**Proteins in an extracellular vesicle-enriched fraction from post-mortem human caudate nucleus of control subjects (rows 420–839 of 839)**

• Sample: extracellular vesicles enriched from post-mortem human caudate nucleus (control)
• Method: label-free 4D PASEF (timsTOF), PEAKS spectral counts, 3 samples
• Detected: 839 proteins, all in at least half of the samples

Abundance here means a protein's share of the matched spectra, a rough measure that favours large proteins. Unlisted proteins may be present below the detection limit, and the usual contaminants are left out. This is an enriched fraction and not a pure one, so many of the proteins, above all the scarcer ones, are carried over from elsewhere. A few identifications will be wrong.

rank,gene,description,share (%)
420,GAD2,Glutamate decarboxylase 2,0.03
421,NEFH,Neurofilament heavy polypeptide,0.03
422,CBL,E3 ubiquitin-protein ligase CBL,0.03
423,ACTN4,Alpha-actinin-4,0.029
424,OXCT1,"Succinyl-CoA:3-ketoacid coenzyme A transferase 1, mitochondrial",0.029
425,TPM1,Tropomyosin alpha-1 chain,0.029
426,SEPTIN4,Septin-4,0.029
427,SPAG9,C-Jun-amino-terminal kinase-interacting protein 4,0.029
428,NECAP2,Adaptin ear-binding coat-associated protein 2,0.029
429,PLCB1,1-phosphatidylinositol 4 5-bisphosphate phosphodiesterase,0.028
430,SH3GL2,Endophilin-A1,0.028
431,POLR2M,"DNA-directed RNA polymerase II subunit GRINL1A, isoforms 4/5",0.028
432,PHACTR1,Phosphatase and actin regulator 1,0.028
433,RAP1GAP,Rap1 GTPase-activating protein 1,0.027
434,CHMP4B,Charged multivesicular body protein 4b,0.027
435,PSIP1,PC4 and SFRS1-interacting protein,0.027
436,C12orf57,Protein C10,0.027
437,CST3,Cystatin-C,0.027
438,CASKIN1,Caskin-1,0.027
439,KHSRP,Far upstream element-binding protein 2,0.027
440,GATD3,"Glutamine amidotransferase-like class 1 domain-containing protein 3, mitochondrial",0.026
441,A0A096LPI6,Utp12 domain-containing protein,0.026
442,GATD3B,Glutamine amidotransferase-like class 1 domain-containing protein 3B mitochondrial,0.026
443,PKIA,cAMP-dependent protein kinase inhibitor alpha,0.026
444,AHCYL2,Adenosylhomocysteinase 3,0.026
445,ARPP21,cAMP-regulated phosphoprotein 21,0.026
446,AP3S1,AP-3 complex subunit sigma-1,0.026
447,SNX2,Sorting nexin-2,0.026
448,IDH2,"Isocitrate dehydrogenase [NADP], mitochondrial",0.026
449,NDUFA2,NADH dehydrogenase [ubiquinone] 1 alpha subcomplex subunit 2,0.025
450,HSPA12A,Heat shock 70 kDa protein 12A,0.025
451,USP5,Ubiquitin carboxyl-terminal hydrolase 5,0.025
452,MAG,Myelin-associated glycoprotein,0.025
453,ABI2,Abl interactor 2,0.025
454,GLUL,Glutamine synthetase,0.025
455,PSMC4,26S proteasome regulatory subunit 6B,0.025
456,YTHDF3,YTH domain family member 3 isoform CRA_a,0.025
457,CACNB1,Voltage-dependent L-type calcium channel subunit beta-1,0.025
458,NDUFA5,NADH dehydrogenase [ubiquinone] 1 alpha subcomplex subunit 5,0.024
459,ATP5F1D,"ATP synthase F(1) complex subunit delta, mitochondrial",0.024
460,ETFA,Electron transfer flavoprotein subunit alpha mitochondrial,0.024
461,VDAC2,Voltage-dependent anion-selective channel protein 2,0.024
462,ATP6V1E1,V-type proton ATPase subunit E 1,0.024
463,TACC1,Transforming acidic coiled-coil-containing protein 1,0.024
464,CHGA,Chromogranin A (Parathyroid secretory protein 1) isoform CRA_b,0.024
465,PCSK2,Neuroendocrine convertase 2,0.024
466,EIF4H,Eukaryotic translation initiation factor 4H,0.024
467,NDUFV2,"NADH dehydrogenase [ubiquinone] flavoprotein 2, mitochondrial",0.024
468,ATP6V0D1,V-type proton ATPase subunit d 1,0.023
469,FABP3,Fatty acid-binding protein heart,0.023
470,OTUB1,Ubiquitin thioesterase OTUB1,0.023
471,GPRC5B,G-protein coupled receptor family C group 5 member B,0.023
472,MINK1,Misshapen-like kinase 1,0.023
473,SLC25A3,Phosphate carrier protein mitochondrial,0.023
474,SRRM2,Serine/arginine repetitive matrix protein 2,0.023
475,MATR3,Matrin-3,0.023
476,TPR,Nucleoprotein TPR,0.023
477,LRRC7,Leucine-rich repeat-containing protein 7,0.023
478,DENND1A,DENN domain-containing protein 1A,0.023
479,SIPA1L1,Signal-induced proliferation-associated 1-like protein 1,0.023
480,DOCK4,Dedicator of cytokinesis protein 4,0.023
481,PCSK1,Neuroendocrine convertase 1,0.023
482,HINT1,Histidine triad nucleotide-binding protein 1,0.023
483,ATP6V1H,V-type proton ATPase subunit H,0.022
484,NGEF,Ephexin-1,0.022
485,GNAI1,Guanine nucleotide-binding protein G(i) subunit alpha-1,0.022
486,EZR,Ezrin,0.022
487,VTA1,Vacuolar protein sorting-associated protein VTA1 homolog,0.022
488,GDI2,Rab GDP dissociation inhibitor beta,0.022
489,SKP1,S-phase kinase-associated protein 1,0.022
490,SCRN1,Secernin-1,0.022
491,ANXA6,Annexin,0.022
492,AP3D1,AP-3 complex subunit delta-1,0.022
493,PPP3R1,Calcineurin subunit B type 1,0.022
494,H7BYZ3,EF-hand domain-containing protein,0.022
495,PTPRZ1,Receptor-type tyrosine-protein phosphatase zeta,0.022
496,NAPB,Beta-soluble NSF attachment protein,0.022
497,LANCL1,Glutathione S-transferase LANCL1,0.022
498,HNRNPD,Heterogeneous nuclear ribonucleoprotein D0,0.021
499,LAMTOR5,Ragulator complex protein LAMTOR5,0.021
500,SMAP1,Stromal membrane-associated protein 1,0.021
501,PPP2R1A,Serine/threonine-protein phosphatase 2A 65 kDa regulatory subunit A alpha isoform,0.021
502,FUBP1,Far upstream element-binding protein 1,0.021
503,COX7A2,Cytochrome c oxidase subunit 7A2 mitochondrial,0.021
504,ICA1,Islet cell autoantigen 1,0.021
505,GRM5,Metabotropic glutamate receptor 5,0.021
506,IER3IP1,Immediate early response 3-interacting protein 1,0.021
507,SYN3,Synapsin-3,0.021
508,AP2A1,AP-2 complex subunit alpha-1,0.021
509,PTGDS,Prostaglandin-H2 D-isomerase,0.021
510,IQSEC2,IQ motif and SEC7 domain-containing protein 2,0.021
511,RAB3C,Ras-related protein Rab-3C,0.021
512,IST1,IST1 homolog,0.021
513,MAP6D1,MAP6 domain-containing protein 1,0.02
514,HK1,Hexokinase-1,0.02
515,DAD1,Dolichyl-diphosphooligosaccharide--protein glycosyltransferase subunit DAD1,0.02
516,CLU,Clusterin,0.02
517,CAPZA2,F-actin-capping protein subunit alpha,0.02
518,CA2,Carbonic anhydrase 2,0.02
519,ALDH1A1,Aldehyde dehydrogenase 1A1,0.02
520,SYNCRIP,Heterogeneous nuclear ribonucleoprotein Q,0.02
521,CYLD,Ubiquitin carboxyl-terminal hydrolase CYLD,0.02
522,PPP2CA,Serine/threonine-protein phosphatase 2A catalytic subunit alpha isoform,0.02
523,KGD4,Alpha-ketoglutarate dehydrogenase component 4,0.02
524,MRPS36,28S ribosomal protein S36 mitochondrial,0.02
525,SYAP1,Synapse-associated protein 1,0.02
526,RAB7A,Ras-related protein Rab-7a,0.02
527,PRKAR2B,cAMP-dependent protein kinase type II-beta regulatory subunit,0.02
528,RBMX,"RNA-binding motif protein, X chromosome",0.02
529,MLC1,Membrane protein MLC1,0.019
530,APOC3,Apolipoprotein C-III,0.019
531,VAPB,Vesicle-associated membrane protein-associated protein B/C,0.019
532,MTHFD1,C-1-tetrahydrofolate synthase cytoplasmic,0.019
533,MAST3,Microtubule-associated serine/threonine-protein kinase 3,0.019
534,TRIM2,Tripartite motif-containing protein 2,0.019
535,H2AC7,Histone H2A type 1-D,0.019
536,A0A0U1RRH7,Histone H2A,0.019
537,H2AJ,Histone H2A.J,0.019
538,hCG_2039566,Histone H2A,0.019
539,H2AC18,Histone H2A type 2-A,0.019
540,H2AC11,Histone H2A type 1,0.019
541,H2AC20,Histone H2A type 2-C,0.019
542,H2AC14,Histone H2A type 1-J,0.019
543,H2AC12,Histone H2A type 1-H,0.019
544,CPLX1,Complexin-1,0.019
545,CD44,CD44 antigen,0.019
546,STX1A,Syntaxin-1A,0.019
547,MT-CO2,Cytochrome c oxidase subunit 2,0.019
548,ABI1,Abl interactor 1,0.019
549,THY1,Thy-1 membrane glycoprotein,0.019
550,DKK3,Dickkopf-related protein 3,0.019
551,PAICS,Multifunctional protein ADE2,0.019
552,CSNK1D,Casein kinase I isoform delta,0.018
553,PYGB,"Glycogen phosphorylase, brain form",0.018
554,SYNPR,Synaptoporin,0.018
555,CRACDL,CRACD-like protein,0.018
556,PAK1,Non-specific serine/threonine protein kinase,0.018
557,CAST,Calpastatin,0.018
558,SOD1,Superoxide dismutase [Cu-Zn],0.018
559,PDIA3,Protein disulfide-isomerase A3,0.018
560,NDUFS2,"NADH dehydrogenase [ubiquinone] iron-sulfur protein 2, mitochondrial",0.018
561,STRN,Striatin,0.018
562,SARNP,SAP domain-containing ribonucleoprotein,0.018
563,GNB2,Guanine nucleotide-binding protein G(I)/G(S)/G(T) subunit beta-2,0.018
564,DYNC1LI2,Cytoplasmic dynein 1 light intermediate chain 2,0.018
565,CRYAB,Alpha-crystallin B chain,0.018
566,SLC9A1,Sodium/hydrogen exchanger 1,0.018
567,AMER2,APC membrane recruitment protein 2,0.018
568,DCLK1,Serine/threonine-protein kinase DCLK1,0.018
569,PPP1R21,Protein phosphatase 1 regulatory subunit 21,0.018
570,MAP7D2,MAP7 domain-containing protein 2,0.017
571,HCN1,Potassium/sodium hyperpolarization-activated cyclic nucleotide-gated channel 1,0.017
572,SMIM20,Small integral membrane protein 20,0.017
573,COX4I1,"Cytochrome c oxidase subunit 4 isoform 1, mitochondrial",0.017
574,TIMM8A,Mitochondrial import inner membrane translocase subunit Tim8 A,0.017
575,SRP14,Signal recognition particle 14 kDa protein,0.017
576,RAP1GAP2,Rap1 GTPase-activating protein 2,0.017
577,WNK1,Serine/threonine-protein kinase WNK1,0.017
578,GNG12,Guanine nucleotide-binding protein G(I)/G(S)/G(O) subunit gamma-12,0.017
579,UBL7,Ubiquitin-like protein 7,0.017
580,HYCC2,Hyccin 2,0.017
581,HPRT1,Hypoxanthine-guanine phosphoribosyltransferase,0.017
582,ARHGDIA,Rho GDP-dissociation inhibitor 1,0.017
583,ZDHHC5,Palmitoyltransferase ZDHHC5,0.017
584,CALB1,Calbindin,0.017
585,STRN4,Striatin-4,0.017
586,CRAT,Carnitine O-acetyltransferase,0.017
587,KLC2,Kinesin light chain 2,0.016
588,ATXN2L,Ataxin-2-like protein,0.016
589,TH,Tyrosine 3-monooxygenase,0.016
590,TIMM13,Mitochondrial import inner membrane translocase subunit Tim13,0.016
591,NDUFS3,"NADH dehydrogenase [ubiquinone] iron-sulfur protein 3, mitochondrial",0.016
592,PPP1CB,Serine/threonine-protein phosphatase PP1-beta catalytic subunit,0.016
593,DNM3,Dynamin-3,0.016
594,RNH1,Ribonuclease inhibitor,0.016
595,ACOT7,Cytosolic acyl coenzyme A thioester hydrolase,0.016
596,CA1,Carbonic anhydrase 1,0.016
597,GSTP1,Glutathione S-transferase P,0.016
598,NAPG,Gamma-soluble NSF attachment protein,0.016
599,LRRC47,Leucine-rich repeat-containing protein 47,0.016
600,EDC4,Enhancer of mRNA-decapping protein 4,0.016
601,CAMLG,Guided entry of tail-anchored proteins factor CAMLG,0.016
602,MYL6,Myosin light polypeptide 6,0.016
603,VSNL1,Visinin-like protein 1,0.016
604,NEDD8,Ubiquitin-like protein NEDD8,0.016
605,DLST,"Dihydrolipoyllysine-residue succinyltransferase component of 2-oxoglutarate dehydrogenase complex, mitochondrial",0.016
606,ALDH5A1,Succinate-semialdehyde dehydrogenase,0.016
607,PPP3CC,Serine/threonine-protein phosphatase 2B catalytic subunit gamma isoform,0.015
608,SLC24A2,Sodium/potassium/calcium exchanger 2,0.015
609,CCT8,T-complex protein 1 subunit theta,0.015
610,MXRA7,Matrix-remodeling-associated protein 7,0.015
611,VDAC3,Non-selective voltage-gated ion channel VDAC3,0.015
612,KIAA1549L,UPF0606 protein KIAA1549L,0.015
613,SNRNP70,U1 small nuclear ribonucleoprotein 70 kDa,0.015
614,FH,"Fumarate hydratase, mitochondrial",0.015
615,TBC1D5,TBC1 domain family member 5,0.015
616,NBEA,Neurobeachin,0.015
617,SDHA,Succinate dehydrogenase [ubiquinone] flavoprotein subunit mitochondrial,0.015
618,LARP1,La-related protein 1,0.015
619,GNG10,Guanine nucleotide-binding protein G(I)/G(S)/G(O) subunit gamma-10,0.015
620,MTPN,Myotrophin,0.015
621,WDR47,WD repeat-containing protein 47,0.015
622,UBXN7,UBX domain-containing protein 7,0.015
623,CDC42EP4,Cdc42 effector protein 4,0.015
624,NECAB2,N-terminal EF-hand calcium-binding protein 2,0.014
625,MAPK1,Mitogen-activated protein kinase 1,0.014
626,SF3B2,Splicing factor 3B subunit 2,0.014
627,SYNE1,Nesprin-1,0.014
628,TRAPPC12,Trafficking protein particle complex subunit 12,0.014
629,CS,Citrate synthase,0.014
630,IGHG1,Immunoglobulin heavy constant gamma 1,0.014
631,NES,Nestin,0.014
632,GTF2A1,Transcription initiation factor IIA subunit 1,0.014
633,PPT1,Palmitoyl-protein thioesterase 1,0.014
634,PRR36,Proline-rich protein 36,0.014
635,SH3GLB2,Endophilin-B2,0.014
636,TMED8,Protein TMED8,0.014
637,CTBP1,C-terminal-binding protein 1,0.014
638,RAB11FIP5,Rab11 family-interacting protein 5,0.014
639,GSN,Gelsolin,0.013
640,CBARP,Voltage-dependent calcium channel beta subunit-associated regulatory protein,0.013
641,HMGB1,High mobility group protein B1,0.013
642,ACTR1B,Beta-centractin,0.013
643,S100A1,Protein S100-A1,0.013
644,DGKB,Diacylglycerol kinase,0.013
645,SRGAP1,SLIT-ROBO Rho GTPase activating protein 1 isoform CRA_a,0.013
646,NEDD4L,E3 ubiquitin-protein ligase NEDD4-like,0.013
647,CSNK1E,Casein kinase I isoform epsilon,0.013
648,ABAT,4-aminobutyrate aminotransferase mitochondrial,0.013
649,WIPF2,WAS/WASL-interacting protein family member 2,0.013
650,ECHS1,"Enoyl-CoA hydratase, mitochondrial",0.013
651,ATP2A2,Sarcoplasmic/endoplasmic reticulum calcium ATPase 2,0.013
652,GPR158,Probable G-protein-coupled receptor 158,0.013
653,SLC17A7,Vesicular glutamate transporter 1,0.013
654,ARF3,ADP-ribosylation factor 3,0.013
655,HSP90B1,Endoplasmin,0.013
656,ARF1,ADP-ribosylation factor 1,0.013
657,TMEM145,Transmembrane protein 145,0.013
658,EIF4G1,Eukaryotic translation initiation factor 4 gamma 1,0.013
659,NRCAM,Neuronal cell adhesion molecule,0.013
660,GLS,"Glutaminase kidney isoform, mitochondrial",0.013
661,GMFB,Glia maturation factor beta,0.013
662,CNTNAP1,Contactin-associated protein 1,0.012
663,CRH,Corticoliberin,0.012
664,TPP1,Tripeptidyl-peptidase 1,0.012
665,KTN1,Kinectin,0.012
666,EIF2S3B,Eukaryotic translation initiation factor 2 subunit 3B,0.012
667,EIF2S3,Eukaryotic translation initiation factor 2 subunit 3,0.012
668,SDHD,"Succinate dehydrogenase [ubiquinone] cytochrome b small subunit, mitochondrial",0.012
669,CACNA1E,Voltage-dependent R-type calcium channel subunit alpha,0.012
670,GPRIN1,G protein-regulated inducer of neurite outgrowth 1,0.012
671,SEPTIN3,Neuronal-specific septin-3,0.012
672,TMOD2,Tropomodulin-2,0.012
673,HCFC1,Host cell factor 1,0.012
674,AP3S2,AP-3 complex subunit sigma-2,0.012
675,C15orf38-AP3S2,Protein C15orf38-AP3S2,0.012
676,PCBP1,Poly(rC)-binding protein 1,0.012
677,DENR,Density-regulated protein,0.012
678,PRUNE2,Protein prune homolog 2,0.012
679,PPP2R5D,Serine/threonine-protein phosphatase 2A 56 kDa regulatory subunit delta isoform,0.012
680,PDHA1,"Pyruvate dehydrogenase E1 component subunit alpha, somatic form, mitochondrial",0.012
681,WASL,Actin nucleation-promoting factor WASL,0.012
682,PALM2AKAP2,PALM2 and AKAP2 fusion,0.012
683,PIN1,Peptidyl-prolyl cis-trans isomerase,0.012
684,FGB,Fibrinogen beta chain,0.012
685,CHMP4A,Charged multivesicular body protein 4a,0.012
686,E9PSI1,Transmembrane 9 superfamily member,0.012
687,ADGRB1,Adhesion G protein-coupled receptor B1,0.011
688,PDCD5,Programmed cell death protein 5,0.011
689,NDUFS6,"NADH dehydrogenase [ubiquinone] iron-sulfur protein 6, mitochondrial",0.011
690,SH3KBP1,SH3 domain-containing kinase-binding protein 1,0.011
691,ERMN,Ermin,0.011
692,ATP1B1,Sodium/potassium-transporting ATPase subunit beta-1,0.011
693,DIP2B,Disco-interacting protein 2 homolog B,0.011
694,TNKS1BP1,182 kDa tankyrase-1-binding protein,0.011
695,CAPN1,Calpain-1 catalytic subunit,0.011
696,TXN,Thioredoxin,0.011
697,SSBP1,Single-stranded DNA-binding protein mitochondrial,0.011
698,HSPA4,Heat shock 70 kDa protein 4,0.011
699,SIRT2,NAD-dependent protein deacetylase sirtuin-2,0.011
700,CLINT1,Clathrin interactor 1,0.011
701,PKP4,Plakophilin-4,0.011
702,RAB2A,Ras-related protein Rab-2A,0.011
703,FKBP3,Peptidyl-prolyl cis-trans isomerase FKBP3,0.011
704,PCDHGC5,Protocadherin gamma-C5,0.011
705,ACYP2,Acylphosphatase,0.011
706,SELENBP1,Methanethiol oxidase,0.011
707,NCDN,Neurochondrin,0.011
708,NIPSNAP1,Protein NipSnap homolog 1,0.011
709,NPEPPS,Aminopeptidase,0.011
710,NCL,Nucleolin,0.011
711,SRCIN1,SRC kinase signaling inhibitor 1,0.01
712,NUTF2,Nuclear transport factor 2,0.01
713,TLN2,Talin-2,0.01
714,SQSTM1,Sequestosome-1,0.01
715,AVL9,Late secretory pathway protein AVL9 homolog,0.01
716,UPF1,Regulator of nonsense transcripts 1,0.01
717,TNS1,Tensin-1,0.01
718,KIAA0513,Uncharacterized protein KIAA0513,0.01
719,STAM2,Signal transducing adapter molecule 2,0.01
720,PTPRN2,Receptor-type tyrosine-protein phosphatase N2,0.01
721,SYT3,Synaptotagmin-3,0.01
722,CEP170,Centrosomal protein of 170 kDa,0.0098
723,DBI,Acyl-CoA-binding protein,0.0098
724,TMPO,"Lamina-associated polypeptide 2, isoform alpha",0.0098
725,YTHDF2,YTH domain-containing family protein 2,0.0098
726,CD9,Tetraspanin,0.0096
727,MICOS13,MICOS complex subunit MIC13,0.0096
728,RABEP1,Rab GTPase-binding effector protein 1,0.0096
729,FLOT1,Flotillin-1,0.0096
730,PPP2CB,Serine/threonine-protein phosphatase 2A catalytic subunit beta isoform,0.0094
731,ADCY9,Adenylate cyclase type 9,0.0094
732,CSTF2,Cleavage stimulation factor subunit 2,0.0094
733,CSTF2T,Cleavage stimulation factor subunit 2 tau variant,0.0094
734,CAMSAP3,Calmodulin-regulated spectrin-associated protein 3,0.0094
735,STX7,Syntaxin-7,0.0094
736,GPM6B,Neuronal membrane glycoprotein M6-b,0.0094
737,NDUFA4,Cytochrome c oxidase subunit NDUFA4,0.0094
738,SFXN1,Sideroflexin-1,0.0094
739,SH3BGRL,Adapter SH3BGRL,0.0094
740,OSBPL8,Oxysterol-binding protein-related protein 8,0.0094
741,ATP5ME,"ATP synthase F(0) complex subunit e, mitochondrial",0.0094
742,ATP6V1F,V-type proton ATPase subunit F,0.0094
743,STIM1,Stromal interaction molecule 1,0.0092
744,AHNAK2,Protein AHNAK2,0.0092
745,ARPC2,Actin-related protein 2/3 complex subunit 2,0.0092
746,SGTB,Small glutamine-rich tetratricopeptide repeat-containing protein beta,0.0092
747,CEND1,Cell cycle exit and neuronal differentiation protein 1,0.0092
748,NONO,Non-POU domain-containing octamer-binding protein,0.0092
749,HNRNPA1,Heterogeneous nuclear ribonucleoprotein A1,0.0092
750,SLC4A10,Anion exchange protein,0.009
751,NCAN,Neurocan core protein,0.009
752,ATP5MK,"ATP synthase F(0) complex subunit k, mitochondrial",0.009
753,DDT,D-dopachrome decarboxylase,0.009
754,H1-0,Histone H1.0,0.009
755,SRI,Sorcin,0.009
756,ESYT2,Extended synaptotagmin-2,0.0084
757,PHLPP1,PH domain leucine-rich repeat-containing protein phosphatase 1,0.0084
758,DDI2,Protein DDI1 homolog 2,0.0084
759,SCN2A,Sodium channel protein type 2 subunit alpha,0.0084
760,IRS2,Insulin receptor substrate 2,0.0082
761,CRKL,Crk-like protein,0.0082
762,EIF5,Eukaryotic translation initiation factor 5,0.0082
763,LGALSL,Galectin-related protein,0.0082
764,ATP5F1C,"ATP synthase F(1) complex subunit gamma, mitochondrial",0.0082
765,UQCRC2,Cytochrome b-c1 complex subunit 2 mitochondrial,0.0082
766,PTPN23,Tyrosine-protein phosphatase non-receptor type 23,0.008
767,APOE,Apolipoprotein E,0.008
768,TNIK,TRAF2 and NCK-interacting protein kinase,0.008
769,ATP6V0A1,V-type proton ATPase subunit a,0.008
770,RBSN,Rabenosyn-5,0.008
771,RPS10P5,Putative ribosomal protein eS10-like,0.0076
772,ATP6V1D,V-type proton ATPase subunit D,0.0076
773,REPS2,RalBP1-associated Eps domain-containing protein 2,0.0076
774,NUP107,Nuclear pore complex protein Nup107,0.0076
775,RPS10,Small ribosomal subunit protein eS10,0.0076
776,ARHGEF2,Rho guanine nucleotide exchange factor 2,0.0076
777,PSD3,PH and SEC7 domain-containing protein 3,0.0076
778,ACOT13,Acyl-coenzyme A thioesterase 13,0.0075
779,GNB4,Guanine nucleotide-binding protein subunit beta-4,0.0075
780,LAMTOR1,Ragulator complex protein LAMTOR1,0.0074
781,FAM114A2,Protein FAM114A2,0.0074
782,SDHB,"Succinate dehydrogenase [ubiquinone] iron-sulfur subunit, mitochondrial",0.0074
783,CPLX2,Complexin-2,0.0074
784,PFDN4,Prefoldin subunit 4,0.0074
785,MRVI1,Protein MRVI1,0.0074
786,SHISA7,Protein shisa-7,0.0074
787,IRAG1,"Inositol 1,4,5-triphosphate receptor associated 1",0.0074
788,JUND,Transcription factor JunD,0.0074
789,ALDH6A1,"Methylmalonate-semialdehyde/malonate-semialdehyde dehydrogenase [acylating], mitochondrial",0.0074
790,GABBR2,Gamma-aminobutyric acid type B receptor subunit 2,0.0073
791,MAP7D1,MAP7 domain-containing protein 1,0.0073
792,VWF,von Willebrand factor,0.0073
793,RPLP1,Large ribosomal subunit protein P1,0.0073
794,WASF2,Actin-binding protein WASF2,0.0073
795,ARFIP2,Arfaptin-2,0.0073
796,FLOT2,Flotillin,0.0072
797,TF,Serotransferrin,0.0072
798,CAMSAP2,Calmodulin-regulated spectrin-associated protein 2,0.0072
799,DSTN,Destrin,0.0072
800,GABRB3,Gamma-aminobutyric acid receptor subunit beta-3,0.0066
801,F5H423,ADP-ribosylation factor 3,0.0066
802,GGT7,Glutathione hydrolase 7,0.0066
803,NUP214,Nuclear pore complex protein Nup214,0.0065
804,PSMA5,Proteasome subunit alpha type-5,0.0065
805,CDH8,Cadherin-8,0.0065
806,DYNC1I2,Cytoplasmic dynein 1 intermediate chain 2,0.0065
807,PPP1R12A,Protein phosphatase 1 regulatory subunit 12A,0.0065
808,GABRA1,Gamma-aminobutyric acid receptor subunit alpha-1,0.0065
809,SNPH,Syntaphilin,0.0065
810,APOOL,MICOS complex subunit,0.0065
811,SLC8A2,Sodium/calcium exchanger 2,0.0065
812,EIF4G3,Eukaryotic translation initiation factor 4 gamma 3,0.0063
813,WASF3,Actin-binding protein WASF3,0.0063
814,PACS1,Phosphofurin acidic cluster sorting protein 1,0.0063
815,PDPK1,3-phosphoinositide-dependent protein kinase 1,0.0063
816,PDPK2P,Putative 3-phosphoinositide-dependent protein kinase 2,0.0063
817,PCP4L1,Purkinje cell protein 4-like protein 1,0.0063
818,KCNQ2,Potassium voltage-gated channel subfamily KQT member 2,0.0063
819,FABP4,Fatty acid-binding protein adipocyte,0.0057
820,PSMC1,26S proteasome regulatory subunit 4,0.0057
821,PMP2,Myelin P2 protein,0.0057
822,SRSF1,Serine/arginine-rich splicing factor 1,0.0057
823,PHGDH,D-3-phosphoglycerate dehydrogenase,0.0057
824,DBNL,Drebrin-like protein,0.0057
825,CDKL5,Cyclin-dependent kinase-like 5,0.0057
826,FABP5,Fatty acid-binding protein 5,0.0057
827,HSPB6,Heat shock protein beta-6,0.0057
828,AHCY,Adenosylhomocysteinase,0.0057
829,RPS3,40S ribosomal protein S3,0.0055
830,CADM2,Cell adhesion molecule 2,0.0055
831,PHB1,Prohibitin 1,0.0055
832,PHB,Prohibitin,0.0055
833,PAFAH1B1,Platelet-activating factor acetylhydrolase IB subunit beta,0.0055
834,KRAS,GTPase KRas,0.0055
835,NRAS,GTPase NRas,0.0055
836,TJP1,Tight junction protein 1 (Zona occludens 1) isoform CRA_a,0.0055
837,CDC5L,Cell division cycle 5-like protein,0.0055
838,SLC38A3,Sodium-coupled neutral amino acid transporter 3,0.0055
839,ARHGAP23,Rho GTPase-activating protein 23,0.0055